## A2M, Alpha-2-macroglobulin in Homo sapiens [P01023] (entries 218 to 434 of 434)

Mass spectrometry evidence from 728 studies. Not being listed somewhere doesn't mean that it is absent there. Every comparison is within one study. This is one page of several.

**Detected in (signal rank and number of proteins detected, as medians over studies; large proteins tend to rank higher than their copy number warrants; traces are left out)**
• dental plaque (microbial community with Homo sapiens) [rank 600 of 2500 (1 study)]
• CA1 region of hippocampus [rank 940 of 5300 (1 study)]
• breast lobules [rank 390 of 900 (1 study)]
• heart [rank 700 of 2800 (5 studies, 300 to 1200)]
• melanoma tumor [rank 700 of 2700 (1 study)]
• small airway [rank 700 of 2600 (1 study)]
• intestine [rank 660 of 2400 (2 studies, 190 to 1100)]
• parietal cortex [rank 830 of 3700 (1 study)]
• lateral ganglionic eminence [rank 380 of 770 (1 study)]
• colorectal adenoma [rank 1000 of 5200 (2 studies, 820 to 1200)]
• blood platelets [rank 810 of 3200 (3 studies, 160 to 1300)]
• jejunal mucosa [rank 1200 of 6400 (1 study)]
• cerebellum [rank 920 of 3700 (5 studies, 170 to 1300)]
• gastric tumor tissue [rank 580 of 1500 (1 study)]
• medial ganglionic eminence [rank 420 of 760 (1 study)]
• occipital cortex [rank 940 of 3800 (1 study)]
• hepatocytes [rank 980 of 3800 (6 studies, 100 to 1900)]
• brain parenchyma [rank 390 of 570 (1 study)]
• cerebellar white matter [rank 480 of 890 (1 study)]
• liver microtissues [rank 590 of 1300 (1 study)]
• ovary [rank 990 of 3600 (2 studies, 140 to 1800)]
• motor cortex [rank 910 of 3000 (1 study)]
• inner foreskin [rank 400 of 580 (1 study)]
• temporal cortex [rank 1200 of 4800 (2 studies, 1100 to 1200)]
• entorhinal cortex [rank 1200 of 4800 (1 study)]
• municipal wastewater influent (microbial community with Homo sapiens) [rank 1600 of 9000 (1 study)]
• inner limiting membrane [rank 440 of 670 (1 study)]
• sensorimotor cortex [rank 970 of 3200 (1 study)]
• interventricular septum [rank 1300 of 5400 (1 study)]
• middle temporal gyrus [rank 1000 of 3200 (1 study)]
• perirhinal cortex [rank 1200 of 4900 (1 study)]
• left ventricle myocardium [rank 940 of 2700 (2 studies, 310 to 1600)]
• spinal cord [rank 520 of 820 (1 study)]
• liver spheroids [rank 1400 of 5900 (1 study)]
• amygdala [rank 790 of 1700 (1 study)]
• dentate gyrus [rank 1400 of 4900 (1 study)]
• Purkinje cells [rank 1100 of 3400 (1 study)]
• hepatocyte spheroids [rank 1200 of 3200 (3 studies, 940 to 1700)]
• primary hepatocytes [rank 1500 of 5400 (2 studies, 1400 to 1700)]
• colon goblet cells [rank 1700 of 6800 (1 study)]
• frontal lobe [rank 1200 of 3000 (1 study)]
• semen [rank 780 of 1300 (2 studies, 380 to 1200)]
• blood neutrophils [rank 1300 of 3100 (3 studies, 1000 to 1300)]
• pancreatic islets [rank 1700 of 5200 (2 studies, 100 to 3200)]
• exocrine pancreas [rank 1900 of 6700 (1 study)]
• neutrophils [rank 1600 of 3900 (2 studies, 1300 to 1900)]
• lung airway cells [rank 1000 of 1500 (1 study)]
• peripheral blood mononuclear cells [rank 2400 of 6300 (3 studies, 330 to 2400)]
• Huh7 xenograft tumor (Homo sapiens with Mus musculus) [rank 2100 of 4400 (1 study)]
• hippocampal graft (Homo sapiens with Mus musculus) [rank 3000 of 7600 (1 study)]
• diffuse intrinsic pontine glioma cells [rank 2000 of 3300 (1 study)]
• CD4+CCR6+ T cells [rank 3100 of 5000 (1 study)]
• liver sinusoidal endothelial cells [rank 3700 of 6800 (1 study)]
• AML cells [rank 3500 of 6000 (1 study)]
• Ewing sarcoma xenograft tumors (Homo sapiens with Mus musculus) [rank 3400 of 5600 (1 study)]
• hepatic stellate cells [rank 3800 of 6400 (1 study)]
• leukemic stem/progenitor cells [rank 4500 of 7800 (1 study)]
• skin tumor [rank 4500 of 6500 (1 study)]

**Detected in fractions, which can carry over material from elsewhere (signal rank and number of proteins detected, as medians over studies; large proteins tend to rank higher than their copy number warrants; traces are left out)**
• cerebrospinal fluid, extracellular vesicles [rank 1 of 1300 (1 study)]
• bone marrow, extracellular vesicles [rank 3 of 950 (1 study)]
• blood serum, extracellular vesicles [rank 2 of 580 (2 studies, 1 to 4)]
• blood serum, extracellular vesicles (Homo sapiens with Mycobacterium tuberculosis) [rank 3 of 390 (1 study)]
• blood plasma, extracellular vesicles (Mus musculus with Homo sapiens with Plasmodium vivax) [rank 3 of 250 (1 study)]
• leukocyte- and platelet-rich fibrin, culture medium [rank 6 of 900 (1 study)]
• placenta, culture medium [rank 5 of 490 (1 study)]
• platelet-rich fibrin bioink secretome, secretome [rank 3 of 130 (1 study)]
• platelets, secretome [rank 13 of 1900 (1 study)]
• carotid atherosclerotic plaque, extracellular vesicles [rank 10 of 980 (2 studies, 9 to 10)]
• skin, cellular extract [rank 12 of 1500 (1 study)]
• blood plasma, extracellular vesicles (Homo sapiens with Mycobacterium tuberculosis) [rank 4 of 140 (1 study)]
• hemodialysis filter membrane eluate, eluate [rank 11 of 1000 (1 study)]
• blood plasma, extracellular vesicles (Homo sapiens with Leishmania infantum) [rank 6 of 300 (1 study)]
• HepG2 cells, culture medium [rank 12 of 1100 (1 study)]
• blood serum, pH 11 aqueous phase fraction [rank 5 of 180 (1 study)]
• lung, extracellular vesicles [rank 19 of 1800 (1 study)]
• Brodmann area 39 cortex, sarkosyl-insoluble fraction [rank 16 of 1200 (1 study)]
• bronchoalveolar lavage fluid, depleted of abundant proteins [rank 16 of 1200 (2 studies, 4 to 28)]
• breast adipose tissue, extracellular vesicles [rank 23 of 2300 (1 study)]
• kidney machine perfusate, depleted of abundant proteins [rank 12 of 600 (1 study)]
• aortic valve, extracellular vesicles [rank 15 of 900 (1 study)]
• gastric mucus, mucus [rank 16 of 970 (1 study)]
• blood plasma, extracellular vesicles [rank 14 of 730 (17 studies, middle half 5 to 19)]
• blood serum, pH 7 aqueous phase fraction [rank 7 of 170 (1 study)]
• cerebrospinal fluid, depleted of abundant proteins [rank 16 of 510 (2 studies, 8 to 25)]
• blood serum, polymeric IgA1 fraction [rank 5 of 36 (1 study)]
• angular gyrus, sarkosyl-insoluble fraction [rank 73 of 7500 (1 study)]
• metastatic melanoma tissue, extracellular vesicles [rank 69 of 6000 (1 study)]
• dermis, salt-extractable matrix [rank 24 of 640 (1 study)]
• atherosclerotic plaque, culture medium [rank 21 of 470 (1 study)]
• blood serum, pH 3 aqueous phase fraction [rank 11 of 130 (1 study)]
• wound fluid, peptide fraction (<30 kDa filtrate) [rank 29 of 840 (1 study)]
• ascites, soluble fraction [rank 21 of 380 (1 study)]
• retina, lysis buffer extract [rank 72 of 4400 (1 study)]
• adipocytes, extracellular vesicles [rank 35 of 920 (1 study)]
• saliva, extracellular vesicles [rank 31 of 660 (3 studies, 30 to 73)]
• blood serum, depleted of abundant proteins [rank 26 of 430 (20 studies, middle half 10 to 47)]
• ascites, depleted of abundant proteins [rank 27 of 420 (1 study)]
• aortic valve, core matrisome extract [rank 38 of 740 (1 study)]
• aorta, heparin cation exchange peak [rank 64 of 1900 (1 study)]
• aorta, anion exchange late peak [rank 54 of 1200 (1 study)]
• blood plasma, perchloric acid-soluble fraction [rank 41 of 660 (1 study)]
• ascites, extracellular vesicles [rank 65 of 1600 (2 studies, 44 to 86)]
• appendix, lysosome-enriched fraction [rank 83 of 2100 (1 study)]
• placenta, extracellular matrix [rank 69 of 1100 (1 study)]
• pericardial fluid, depleted of abundant proteins [rank 42 of 380 (1 study)]
• wound fluid, peptides below 30 kDa [rank 23 of 110 (1 study)]
• cerebral cortex, microvessels [rank 170 of 6100 (1 study)]
• blood plasma, depleted of abundant proteins [rank 54 of 540 (37 studies, middle half 12 to 71)]
• aorta, anion exchange early peak [rank 83 of 1200 (1 study)]
• dental calculus, insoluble fraction (microbial community with Homo sapiens) [rank 42 of 290 (1 study)]
• white matter, extracellular vesicles [rank 150 of 3500 (1 study)]
• frontal cortex, high-speed pellet [rank 83 of 1100 (1 study)]
• aorta, whole extract [rank 90 of 1200 (1 study)]
• substantia nigra pars compacta, neuromelanin granules [rank 90 of 1200 (1 study)]
• lung, soluble fraction [rank 140 of 2300 (1 study)]
• hippocampus, lysis buffer extract [rank 190 of 4300 (1 study)]
• blood serum, pH 3 detergent phase fraction [rank 36 of 140 (1 study)]
• amniotic fluid, extracellular vesicles [rank 180 of 3400 (2 studies, 20 to 340)]
• retina, RIPA buffer extract [rank 210 of 4600 (1 study)]
• blood serum, pH 7 detergent phase fraction [rank 43 of 170 (1 study)]
• blood plasma, depleted of abundant proteins (Homo sapiens with Salmonella enterica) [rank 63 of 350 (1 study)]
• blood serum, pH 11 detergent phase fraction [rank 45 of 160 (1 study)]
• liver, microsomes [rank 230 of 3800 (1 study)]
• aqueous humor, depleted of abundant proteins [rank 91 of 530 (1 study)]
• urine, extracellular vesicles [rank 110 of 770 (4 studies, 29 to 210)]
• brain, sarkosyl-insoluble fraction [rank 220 of 2500 (1 study)]
• wastewater, soluble fraction (Homo sapiens with Sus scrofa with Gallus gallus with Bos taurus with Rattus norvegicus with Mus musculus) [rank 110 of 620 (1 study)]
• endometrial tumor, extracellular vesicles [rank 140 of 900 (1 study)]
• spinal cord, synaptoneurosomes [rank 350 of 5500 (1 study)]
• lung scaffold, decellularized extracellular matrix [rank 120 of 480 (1 study)]
• omentum, extracellular matrix [rank 150 of 730 (1 study)]
• blood, depleted of abundant proteins [rank 150 of 710 (1 study)]
• middle frontal gyrus, membranes [rank 300 of 1700 (1 study)]
• cerebrospinal fluid, bead-enriched fraction [rank 220 of 880 (1 study)]
• hippocampus, RIPA buffer extract [rank 520 of 4200 (1 study)]
• lung, insoluble fraction [rank 310 of 1400 (1 study)]
• plasma cells, cell surface [rank 520 of 3500 (1 study)]
• glomerulus, cellular fraction [rank 530 of 2300 (1 study)]
• frontal cortex, aggregate-depleted supernatant [rank 440 of 1500 (1 study)]
• liver, RIPA-soluble fraction [rank 550 of 2200 (1 study)]
• liver, low-speed pellet [rank 810 of 3600 (1 study)]
• cerebral cortex, synaptoneurosomes [rank 1000 of 5400 (1 study)]
• retinal pigment epithelium, mitochondria-enriched fraction [rank 960 of 4100 (1 study)]
• angular gyrus, Sarkosyl-soluble fraction [rank 980 of 4000 (1 study)]

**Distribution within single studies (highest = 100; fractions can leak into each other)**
• hepatocytes 100, Kupffer cells 27, liver sinusoidal endothelial cells 4, hepatic stellate cells 3
• stratum corneum 100, subcutis 70, dermis 21, epidermis 4
• stromal vascular fraction 100, white adipose tissue 63, adipocytes 8
• fractions of blood serum: polymeric IgA1 fraction 100, monomeric IgA1 fraction 8
• fractions of blood plasma: whole 100, extracellular vesicles 49, depleted of abundant proteins 3
• gastric tumor stroma 100, gastric tumor tissue immune cells 32, gastric tumor tissue 19
• blood plasma 100, dermal interstitial fluid 56, red blood cells 2

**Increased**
• myelomeningocele vs healthy fetuses, in amniotic fluid supernatant from human fetal pregnancies: 2.8× (n=18)
• term vs second trimester gestation, in extracellular vesicles isolated from human amniotic fluid: 3.4× (n=6)
• severe calcific aortic stenosis vs non-stenotic controls, in aortic valve tissue from human patients: 1.6× (n=9)
• 1% blood spike-in vs no blood, in cerebrospinal fluid from human donors: 1.9× (n=4)
• subarachnoid hemorrhage vs control, in cerebrospinal fluid from human patients: 2.1× (n=4)
• colorectal cancer vs no lesion, in stool from people with a positive fecal immunochemical test: 1.7× (n=46)
• serum-free substitute vs fetal bovine serum at seeding, 1 week culture, in 3D spheroids of primary human hepatocytes: 2× (n=4)
• serum-free substitute vs fetal bovine serum at seeding, 2 weeks culture, in 3D spheroids of primary human hepatocytes: 2.4× (n=4)
• serum-free substitute vs fetal bovine serum at seeding, 3 weeks culture, in 3D spheroids of primary human hepatocytes: 1.7× (n=4)
• simvastatin (25 µM, 48 h) vs vehicle control, in human HepG2 cells: 3.8× (n=3, technical repeats)
• sodium butyrate (0.5 mM, 5 days) vs undifferentiated, in human HL-60 clone 15 cells: 2.6× (n=4)
• sodium butyrate plus IL-5 (5 days) vs undifferentiated, in human HL-60 clone 15 cells: 3.1× (n=4)
• aneurysm tissue without thrombus vs control aorta, in infrarenal abdominal aorta tissue from human adults: 4× (n=5)
• Crohn's disease vs healthy control, in intestinal biopsies (ileum or colon) from newly diagnosed, treatment-naive patients and healthy controls: 1.8× (n=67)
• pancreatoblastoma vs normal, in formalin-fixed paraffin-embedded pancreas tissue from people: 1.7× (n=9)
• pancreatic ductal adenocarcinoma vs normal, in formalin-fixed paraffin-embedded pancreas tissue from people: 2.2× (n=9)
• 2 days after wounding vs 1 day after wounding, in full-thickness skin biopsies from leg wounds of healthy older adults: 1.9× (n=14)
• 7 days after wounding vs 1 day after wounding, in full-thickness skin biopsies from leg wounds of healthy older adults: 2× (n=14)
• CKD stage 3 vs healthy controls, in urine of adult people: 22× (n=6)
• CKD stage 5 vs healthy controls, in urine of adult people: 59× (n=6)
• CKD stage 5 vs CKD stage 1, in urine of adult people: 5.8× (n=9)
• recipients 4 weeks after transplantation vs donors before transplantation, in urine of people in living kidney transplantation: 11× (n=23)
• reconditioning with whole blood vs decellularized, in tissue-engineered human veins: 5.4× (n=15)

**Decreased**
• adrenocortical tumour vs normal adrenal tissue, in adrenal gland tissue from children: 2.3× (n=32)
• Crohn's disease affected area vs control, in ascending colon biopsies from pediatric patients: 1.5× (n=32)
• rare dermatological genetic disease patients vs control patients, in blood plasma from adult human patients with a rare dermatological genetic disease vs blood plasma from adult human control patients: 1.6× (n=5)
• 7 days storage vs immediate processing, citrate tube, in large extracellular vesicles isolated from blood plasma of healthy adults: 6.3× (n=3)
• triple-negative breast tumor vs matched adjacent non-tumor tissue, in surgically resected breast tissue from patients with triple-negative breast cancer: 7.8× (n=9)
• primary colorectal cancer tumour vs normal colon tissue, in formalin-fixed paraffin-embedded tissue from colorectal cancer patients: 2.2× (n=16)
• primary colorectal carcinoma vs normal adjacent mucosa, in colon tissue of patients with metastatic colorectal cancer: 5.2× (n=4)
• colorectal cancer tumor vs adjacent normal tissue, in colon tissue from colorectal cancer patients: 1.9× (n=45)
• colorectal adenocarcinoma vs matched benign colonic mucosa, in colorectal adenocarcinoma tissue of colorectal cancer patients vs colonic mucosa of colorectal cancer patients: 2.1× (n=15)
• neoplastic parenchyma vs histologically healthy acinar parenchyma, in microdissected parenchymal regions of pancreas from pancreatic ductal adenocarcinoma patients: 1.8× (n=9)
• apical-out suspension culture vs Matrigel culture, both in differentiation medium for 6 days, in human jejunal enteroids derived from adult stem cells: 3.9× (n=4)
• hepatocellular carcinoma tumor vs adjacent non-tumorous liver, in immune cell-depleted cell pellets (tumor, hepatocyte and stromal cells) from liver tissue of patients with hepatocellular carcinoma: 2.1× (n=29)
• lung adenocarcinoma vs matched adjacent normal lung, in surgically resected lung tissue from lung adenocarcinoma patients: 3.9× (n=22)
• lung tumor vs normal tumor-adjacent tissue, in lung tissue of non-small cell lung cancer patients: 2.7× (n=25)
• formalin-fixed paraffin-embedded vs fresh frozen preservation, in WHO grade I meningioma tumour tissue from patients: 2.7× (n=8)
• abrocitinib 4 weeks vs before treatment, lesional skin, in skin tape strips from adults with moderate-to-severe atopic dermatitis, abrocitinib arm: 3.2× (n=11)
• primary ciliary dyskinesia vs cystic fibrosis before therapy, in sputum of adults and adolescents: 2.7× (n=29)
• primary ciliary dyskinesia vs cystic fibrosis on elexacaftor/tezacaftor/ivacaftor therapy, in sputum of adults and adolescents: 2.1× (n=29)
• Sertoli cell only syndrome vs hypospermatogenesis, in formalin-fixed paraffin-embedded testis biopsies from men with azoospermia: 1.8× (n=9)

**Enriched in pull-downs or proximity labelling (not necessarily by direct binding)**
• streptolysin O pull-down vs GFP pull-down, 10% plasma, in pooled human plasma affinity-enriched on Strep-Tactin resin with a tagged bait: 2× (n=3, technical repeats)
• mouse anti-ITM2B pull-down vs mouse IgG control, in anti-ITM2B immunoprecipitates from post-mortem human retina: 5.9× (n=3, technical repeats)

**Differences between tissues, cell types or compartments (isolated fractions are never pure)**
• adipocyte-fraction EVs vs stromal vascular fraction EVs, in Homo sapiens extracellular vesicles: 22× higher (n=11)
• primary adipocytes vs stromal vascular fraction, in Homo sapiens: 13× lower (n=7)
• anion exchange late peak vs protein extract, in guanidine-HCl extracts of thoracic aortic aneurysm tissue from patients: 1.8× higher (n=3)
• EV-rich SEC fraction vs bulk protein SEC fraction, in Homo sapiens ascites: 8.3× lower (n=12)
• IgA1 immune complex fraction vs monomeric IgA1 fraction, in Homo sapiens blood serum: 7.1× lower (n=11)
• polymeric IgA1 fraction vs monomeric IgA1 fraction, in Homo sapiens blood serum: 22× higher (n=9)
• density fraction 4 (endo-lysosomal-enriched EVs) vs fraction 1 (plasma membrane-enriched EVs), in extracellular vesicles isolated by density gradient from postmortem brain tissue of individuals with Alzheimer's disease: 2.1× lower (n=8)
• immune-enriched vs tumor-enriched cellular neighborhood, in archival FFPE triple-negative breast cancer tissue, laser-microdissected cellular neighborhoods: 5.2× higher (n=4)
• artery vs adjacent parenchyma, non-demented control, in Homo sapiens: 3.2× higher (n=4)
• extracellular vesicles vs input CSF, in Homo sapiens cerebrospinal fluid: 12× higher (n=2, technical repeats)
• cerebrospinal fluid vs blood plasma, medulloblastoma patients, in Homo sapiens extracellular vesicles: 8.8× lower (n=3)
• cultured fibroblasts vs cultured keratinocytes, in Homo sapiens: 4.5× higher (n=5)
• tumor cell regions vs cancer-associated fibroblast regions, in Homo sapiens: 5.2× lower (n=3)
• hepatic stellate cells vs hepatocytes, in Homo sapiens: 35× lower (n=3)
• liver sinusoidal endothelial cells vs hepatocytes, in Homo sapiens: 26× lower (n=3)
• islets vs exocrine tissue, non-pregnant, in Homo sapiens: 1.7× lower (n=6)
• stroma vs tumor epithelium, in Homo sapiens: 8.8× higher (n=15)
• red blood cells vs dermal interstitial fluid, in Homo sapiens: 67× lower (n=5)
• tumor cell compartment vs stroma compartment, primary tumor, in Homo sapiens: 7× lower (n=12)
• synovial fluid vs blood plasma, in Homo sapiens: 2.1× lower (n=9)
• whole adipose tissue vs stromal vascular fraction, in Homo sapiens: 1.6× lower (n=7)
• white matter vs cortex in control brain, in laser-microdissected formalin-fixed post-mortem human brain tissue: 2× higher (n=3)